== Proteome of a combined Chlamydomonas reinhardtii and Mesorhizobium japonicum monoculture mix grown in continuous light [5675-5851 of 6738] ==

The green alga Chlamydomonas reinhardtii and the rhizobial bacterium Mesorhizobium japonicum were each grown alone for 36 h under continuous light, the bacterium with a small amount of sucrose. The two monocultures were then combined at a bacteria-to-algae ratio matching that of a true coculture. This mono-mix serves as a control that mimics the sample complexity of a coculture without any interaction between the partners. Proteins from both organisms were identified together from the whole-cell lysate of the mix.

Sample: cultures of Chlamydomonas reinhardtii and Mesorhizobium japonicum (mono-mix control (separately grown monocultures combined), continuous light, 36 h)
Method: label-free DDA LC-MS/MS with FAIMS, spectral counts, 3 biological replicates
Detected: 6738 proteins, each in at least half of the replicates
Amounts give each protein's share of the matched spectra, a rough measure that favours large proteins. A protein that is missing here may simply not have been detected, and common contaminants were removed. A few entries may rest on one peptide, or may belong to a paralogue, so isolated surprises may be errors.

id	name	matched_species	abundance (ppm)
CHLRE_03g160800v5	Uncharacterized protein	Chlamydomonas reinhardtii	28
CHLRE_12g555350v5	Protein RER1	Chlamydomonas reinhardtii	28
CHLRE_03g180000v5	Uncharacterized protein	Chlamydomonas reinhardtii	28
CHLRE_03g178700v5	TOG domain-containing protein	Chlamydomonas reinhardtii	28
CHLRE_12g541100v5	Uncharacterized protein	Chlamydomonas reinhardtii	28
CHLRE_03g168800v5	Kinesin motor domain-containing protein	Chlamydomonas reinhardtii	28
CHLRE_12g552650v5	Polymerase nucleotidyl transferase domain-containing protein	Chlamydomonas reinhardtii	28
CHLRE_02g117300v5	Large ribosomal subunit protein mL45	Chlamydomonas reinhardtii	28
CHLRE_02g146700v5	CHCH domain-containing protein	Chlamydomonas reinhardtii	28
CHLRE_02g103050v5	Uncharacterized protein	Chlamydomonas reinhardtii	28
CHLRE_02g113250v5	Uncharacterized protein	Chlamydomonas reinhardtii	28
CHLRE_14g617800v5	Choline transporter-like protein	Chlamydomonas reinhardtii	28
CHLRE_14g632600v5	BCNT-C domain-containing protein	Chlamydomonas reinhardtii	28
CHLRE_15g641600v5	DUF2237 domain-containing protein	Chlamydomonas reinhardtii	28
CHLRE_02g109200v5	Uncharacterized protein	Chlamydomonas reinhardtii	28
CHLRE_14g629650v5	Urease accessory protein UreH-like transmembrane domain-containing protein	Chlamydomonas reinhardtii	28
CHLRE_15g638450v5	RAP domain-containing protein	Chlamydomonas reinhardtii	28
CHLRE_02g109400v5	EIPR1-like beta-propeller domain-containing protein	Chlamydomonas reinhardtii	28
CHLRE_03g150500v5	NAD-dependent epimerase/dehydratase domain-containing protein	Chlamydomonas reinhardtii	28
CHLRE_01g032000v5	Vacuolar protein 8	Chlamydomonas reinhardtii	28
CHLRE_06g278249v5	Aminotransferase class I/classII large domain-containing protein	Chlamydomonas reinhardtii	28
CHLRE_10g438850v5	BZIP domain-containing protein	Chlamydomonas reinhardtii	28
CHLRE_12g523050v5	1-phosphatidylinositol-3-phosphate 5-kinase	Chlamydomonas reinhardtii	28
CHLRE_17g722700v5	Yip1 domain-containing protein	Chlamydomonas reinhardtii	28
CHLRE_09g392171v5	Glycosyltransferase 61 catalytic domain-containing protein	Chlamydomonas reinhardtii	28
WP_010910656.1	DUF1972 domain-containing protein	Mesorhizobium japonicum	28
WP_010915144.1	ABC transporter ATP-binding protein/permease	Mesorhizobium japonicum	28
CHLRE_03g202100v5	Uncharacterized protein	Chlamydomonas reinhardtii	28
WP_010912469.1	ParA family protein	Mesorhizobium japonicum	28
moaE	Molybdopterin synthase catalytic subunit	Mesorhizobium japonicum	28
CHLRE_07g321550v5	BZIP domain-containing protein	Chlamydomonas reinhardtii	28
CHLRE_08g364862v5	Protein kinase domain-containing protein	Chlamydomonas reinhardtii	28
CHLRE_07g349600v5	Core domain-containing protein	Chlamydomonas reinhardtii	28
CHLRE_12g523750v5	Plastid lipid-associated protein/fibrillin conserved domain-containing protein	Chlamydomonas reinhardtii	28
CHLRE_06g310100v5	Protein kinase domain-containing protein	Chlamydomonas reinhardtii	28
WP_010914383.1	SDR family oxidoreductase	Mesorhizobium japonicum	28
CHLRE_13g606750v5	C3H1-type domain-containing protein	Chlamydomonas reinhardtii	28
CHLRE_05g234655v5	Protein phosphatase 1 regulatory subunit 7	Chlamydomonas reinhardtii	28
CHLRE_14g623850v5	Protein kinase domain-containing protein	Chlamydomonas reinhardtii	28
WP_010914442.1	RsmB/NOP family class I SAM-dependent RNA methyltransferase	Mesorhizobium japonicum	28
CHLRE_17g713450v5	Histone H2B	Chlamydomonas reinhardtii	28
CHLRE_02g103850v5	Imidazoleglycerol-phosphate dehydratase	Chlamydomonas reinhardtii	28
WP_044552204.1	hypothetical protein	Mesorhizobium japonicum	28
lpxK	Tetraacyldisaccharide 4'-kinase	Mesorhizobium japonicum	28
WP_044549293.1	GumC family protein	Mesorhizobium japonicum	28
WP_010909161.1	alpha/beta hydrolase	Mesorhizobium japonicum	28
CHLRE_26g756747v5	Uncharacterized protein	Chlamydomonas reinhardtii	28
WP_010909307.1	alpha/beta fold hydrolase	Mesorhizobium japonicum	28
WP_010915656.1	creatininase family protein	Mesorhizobium japonicum	28
WP_044548423.1	hypothetical protein	Mesorhizobium japonicum	28
CHLRE_06g279100v5	Protein dpy-30 homolog	Chlamydomonas reinhardtii	28
WP_044548657.1	phenylalanine 4-monooxygenase	Mesorhizobium japonicum	28
WP_044549604.1	phosphotransferase	Mesorhizobium japonicum	28
WP_010910041.1	sarcosine oxidase subunit alpha	Mesorhizobium japonicum	28
WP_044549803.1	HAMP domain-containing histidine kinase	Mesorhizobium japonicum	28
CHLRE_02g084600v5	Uncharacterized protein	Chlamydomonas reinhardtii	28
CHLRE_13g568200v5	Nucleotide-diphospho-sugar transferase domain-containing protein	Chlamydomonas reinhardtii	28
CHLRE_03g171500v5	Uncharacterized protein	Chlamydomonas reinhardtii	28
WP_044547731.1	CoA ester lyase	Mesorhizobium japonicum	28
CHLRE_06g278250v5	Uncharacterized protein	Chlamydomonas reinhardtii	28
CHLRE_17g718100v5	CRAL-TRIO domain-containing protein	Chlamydomonas reinhardtii	28
CHLRE_17g711750v5	Histone H2B	Chlamydomonas reinhardtii	28
CHLRE_06g263800v5	Uncharacterized protein	Chlamydomonas reinhardtii	28
CHLRE_03g164800v5	Protein kinase domain-containing protein	Chlamydomonas reinhardtii	28
CHLRE_06g281400v5	Cation/H+ exchanger transmembrane domain-containing protein	Chlamydomonas reinhardtii	28
CHLRE_01g041950v5	Uncharacterized protein	Chlamydomonas reinhardtii	28
CHLRE_06g253755v5	OTU domain-containing protein	Chlamydomonas reinhardtii	28
CHLRE_01g049132v5	ADP-ribosyl cyclase/cyclic ADP-ribose hydrolase	Chlamydomonas reinhardtii	28
CHLRE_03g151600v5	Uncharacterized protein	Chlamydomonas reinhardtii	28
CHLRE_01g052200v5	RRM domain-containing protein	Chlamydomonas reinhardtii	28
CHLRE_02g078966v5	AAA+ ATPase domain-containing protein	Chlamydomonas reinhardtii	28
CHLRE_02g080250v5	Fanciful K+ uptake-b family transporter	Chlamydomonas reinhardtii	28
CHLRE_01g034800v5	Uncharacterized protein	Chlamydomonas reinhardtii	28
CHLRE_02g114200v5	Protein kinase domain-containing protein	Chlamydomonas reinhardtii	28
CHLRE_02g093950v5	UMP kinase	Chlamydomonas reinhardtii	28
CHLRE_02g098650v5	Uncharacterized protein	Chlamydomonas reinhardtii	28
CHLRE_02g101200v5	CRAL-TRIO domain-containing protein	Chlamydomonas reinhardtii	28
CHLRE_02g103250v5	ABC transporter, multidrug resistance associated protein	Chlamydomonas reinhardtii	28
CHLRE_06g261400v5	Uncharacterized protein	Chlamydomonas reinhardtii	28
CHLRE_03g156300v5	Dynein regulatory complex protein 12	Chlamydomonas reinhardtii	28
CHLRE_03g165450v5	Uncharacterized protein	Chlamydomonas reinhardtii	28
CHLRE_07g313950v5	Glycosyltransferase	Chlamydomonas reinhardtii	28
CHLRE_01g009350v5	Agmatine deiminase	Chlamydomonas reinhardtii	28
CHLRE_16g675500v5	peptidylprolyl isomerase	Chlamydomonas reinhardtii	28
CHLRE_05g234659v5	Large ribosomal subunit protein uL30m	Chlamydomonas reinhardtii	28
FLA10	Kinesin-like protein FLA10	Chlamydomonas reinhardtii	28
CHLRE_03g193000v5	Uncharacterized protein	Chlamydomonas reinhardtii	28
CHLRE_05g239900v5	Sulfatase N-terminal domain-containing protein	Chlamydomonas reinhardtii	28
CHLRE_05g245102v5	Uncharacterized protein	Chlamydomonas reinhardtii	28
CHLRE_03g190550v5	Mediator of RNA polymerase II transcription subunit 14	Chlamydomonas reinhardtii	28
CHLRE_01g032400v5	Uncharacterized protein	Chlamydomonas reinhardtii	28
CHLRE_06g294400v5	Nicastrin	Chlamydomonas reinhardtii	28
CHLRE_01g010450v5	WW domain-containing protein	Chlamydomonas reinhardtii	28
CHLRE_03g175850v5	DNA-(apurinic or apyrimidinic site) endonuclease	Chlamydomonas reinhardtii	28
CHLRE_01g014800v5	DNA mismatch repair proteins mutS family domain-containing protein	Chlamydomonas reinhardtii	28
CHLRE_01g016850v5	Small EDRK-rich factor-like N-terminal domain-containing protein	Chlamydomonas reinhardtii	28
ODA7	Leucine-rich repeat-containing protein ODA7	Chlamydomonas reinhardtii	28
WP_010912448.1	hypothetical protein	Mesorhizobium japonicum	28
CHLRE_06g278129v5	Mitochondrial transcription termination factor	Chlamydomonas reinhardtii	28
CHLRE_13g606200v5	SAM-dependent MTase RsmB/NOP-type domain-containing protein	Chlamydomonas reinhardtii	28
WP_044549919.1	NAD(P)/FAD-dependent oxidoreductase	Mesorhizobium japonicum	28
CHLRE_12g537850v5	CCB2	Chlamydomonas reinhardtii	28
CHLRE_12g486650v5	Uncharacterized protein	Chlamydomonas reinhardtii	28
CHLRE_12g527850v5	Uncharacterized protein	Chlamydomonas reinhardtii	28
CHLRE_12g538850v5	EF-hand domain-containing protein	Chlamydomonas reinhardtii	28
WP_044549505.1	acyl--CoA ligase	Mesorhizobium japonicum	28
CHLRE_12g498350v5	Suppressor of white apricot N-terminal domain-containing protein	Chlamydomonas reinhardtii	28
CHLRE_09g402367v5	Ubiquitin-like domain-containing protein	Chlamydomonas reinhardtii	28
WP_044549575.1	ectoine/hydroxyectoine ABC transporter substrate-binding protein EhuB	Mesorhizobium japonicum	28
CHLRE_12g524700v5	Pyrimidine 5-nucleotidase	Chlamydomonas reinhardtii	28
CHLRE_12g493900v5	Uncharacterized protein	Chlamydomonas reinhardtii	28
CHLRE_09g405500v5	Uncharacterized protein	Chlamydomonas reinhardtii	28
CHLRE_09g407300v5	AB hydrolase-1 domain-containing protein	Chlamydomonas reinhardtii	28
CHLRE_13g589250v5	DUF155 domain-containing protein	Chlamydomonas reinhardtii	28
WP_044551545.1	phosphomannomutase	Mesorhizobium japonicum	28
CHLRE_17g724950v5	PIN domain-containing protein	Chlamydomonas reinhardtii	28
CHLRE_09g414300v5	Nucleotide-diphospho-sugar transferase domain-containing protein	Chlamydomonas reinhardtii	28
WP_244420583.1	molybdopterin-dependent oxidoreductase	Mesorhizobium japonicum	28
WP_244420612.1	GntR family transcriptional regulator	Mesorhizobium japonicum	28
WP_010909496.1	FkbM family methyltransferase	Mesorhizobium japonicum	28
WP_044547469.1	DUF192 domain-containing protein	Mesorhizobium japonicum	28
CHLRE_02g076400v5	ESCRT-II complex subunit VPS25	Chlamydomonas reinhardtii	28
psd	Phosphatidylserine decarboxylase proenzyme	Mesorhizobium japonicum	28
WP_010913894.1	gamma-glutamyl-gamma-aminobutyrate hydrolase family protein	Mesorhizobium japonicum	28
trhO	tRNA uridine(34) hydroxylase	Mesorhizobium japonicum	28
WP_010910730.1	histidine phosphatase family protein	Mesorhizobium japonicum	28
WP_010910373.1	ABC transporter substrate-binding protein	Mesorhizobium japonicum	28
WP_010914788.1	efflux RND transporter periplasmic adaptor subunit	Mesorhizobium japonicum	28
WP_010914952.1	sugar transferase	Mesorhizobium japonicum	28
WP_010915047.1	c-type cytochrome biogenesis protein CcmI	Mesorhizobium japonicum	28
WP_010915049.1	heme lyase CcmF/NrfE family subunit	Mesorhizobium japonicum	28
WP_010915218.1	glutathione S-transferase family protein	Mesorhizobium japonicum	28
WP_044547397.1	GNAT family N-acetyltransferase	Mesorhizobium japonicum	28
WP_010915219.1	DinB family protein	Mesorhizobium japonicum	28
WP_010915266.1	helix-turn-helix domain-containing protein	Mesorhizobium japonicum	28
WP_010915399.1	amino acid ABC transporter permease	Mesorhizobium japonicum	28
WP_010910116.1	cobaltochelatase subunit CobN	Mesorhizobium japonicum	28
gatC	Glutamyl-tRNA(Gln) amidotransferase subunit C	Mesorhizobium japonicum	28
WP_010909572.1	YdcF family protein	Mesorhizobium japonicum	28
WP_010916006.1	ABC transporter substrate-binding protein	Mesorhizobium japonicum	28
WP_010909531.1	kynureninase	Mesorhizobium japonicum	28
CHLRE_12g499900v5	Vacuolar protein sorting-associated protein 29	Chlamydomonas reinhardtii	28
CHLRE_02g095097v5	peptidylprolyl isomerase	Chlamydomonas reinhardtii	28
WP_010913749.1	amidase	Mesorhizobium japonicum	28
CHLRE_11g467719v5	Uncharacterized protein	Chlamydomonas reinhardtii	28
CHLRE_12g508300v5	Uncharacterized protein	Chlamydomonas reinhardtii	28
WP_044548190.1	alpha/beta hydrolase	Mesorhizobium japonicum	28
CHLRE_16g679221v5	Uncharacterized protein	Chlamydomonas reinhardtii	28
WP_010915131.1	GFA family protein	Mesorhizobium japonicum	28
CHLRE_14g616200v5	GPI mannosyltransferase 1	Chlamydomonas reinhardtii	28
CHLRE_16g675300v5	Major facilitator superfamily (MFS) profile domain-containing protein	Chlamydomonas reinhardtii	28
CHLRE_10g453707v5	Uncharacterized protein	Chlamydomonas reinhardtii	28
recF	DNA replication and repair protein RecF	Mesorhizobium japonicum	28
CHLRE_16g661750v5	Calcium/calmodulin-dependent protein kinase II association-domain domain-containing protein	Chlamydomonas reinhardtii	28
CHLRE_16g680454v5	Uncharacterized protein	Chlamydomonas reinhardtii	28
CHLRE_16g683150v5	Uncharacterized protein	Chlamydomonas reinhardtii	28
CHLRE_17g722900v5	Uncharacterized protein	Chlamydomonas reinhardtii	28
CHLRE_13g573400v5	Uncharacterized protein	Chlamydomonas reinhardtii	28
CHLRE_17g725500v5	Uncharacterized protein	Chlamydomonas reinhardtii	28
CHLRE_16g660850v5	Uncharacterized protein	Chlamydomonas reinhardtii	28
CHLRE_10g441650v5	Vacuolar protein sorting-associated protein 13 VPS13 adaptor binding domain-containing protein	Chlamydomonas reinhardtii	28
CHLRE_16g657700v5	Fe2OG dioxygenase domain-containing protein	Chlamydomonas reinhardtii	28
CHLRE_16g654250v5	Uncharacterized protein	Chlamydomonas reinhardtii	28
CHLRE_13g580300v5	Uncharacterized protein	Chlamydomonas reinhardtii	28
CHLRE_08g358569v5	Nucleotide-diphospho-sugar transferase domain-containing protein	Chlamydomonas reinhardtii	28
CHLRE_16g691900v5	Pseudouridine synthase I TruA alpha/beta domain-containing protein	Chlamydomonas reinhardtii	28
CHLRE_10g446700v5	S-acyltransferase	Chlamydomonas reinhardtii	28
CHLRE_10g424250v5	Uncharacterized protein	Chlamydomonas reinhardtii	28
CHLRE_12g522500v5	Uncharacterized protein	Chlamydomonas reinhardtii	28
CHLRE_16g688800v5	Uncharacterized protein	Chlamydomonas reinhardtii	28
CHLRE_10g467050v5	PIH1 N-terminal domain-containing protein	Chlamydomonas reinhardtii	28
CHLRE_10g425550v5	Rab proteins geranylgeranyltransferase component A	Chlamydomonas reinhardtii	28
CHLRE_10g447000v5	Uncharacterized protein	Chlamydomonas reinhardtii	28
CHLRE_16g688000v5	Mitochondrial carrier protein	Chlamydomonas reinhardtii	28
CHLRE_04g218450v5	Glycosyltransferase family 92 protein	Chlamydomonas reinhardtii	28
CHLRE_10g431700v5	Uncharacterized protein	Chlamydomonas reinhardtii	28
CLPS2	ATP-dependent Clp protease adapter protein CLPS2, chloroplastic	Chlamydomonas reinhardtii	28